# lrsam1 (E3 ubiquitin-protein ligase LRSAM1), Danio rerio

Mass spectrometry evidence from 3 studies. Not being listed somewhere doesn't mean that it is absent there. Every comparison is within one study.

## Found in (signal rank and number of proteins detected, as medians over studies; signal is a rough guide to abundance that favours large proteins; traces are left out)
PAC2 cells | #1500 of 6400 (1 study)
ventricle | #2000 of 5000 (1 study)
atrium | #2300 of 5300 (1 study)
larval trunk | #3500 of 6800 (1 study)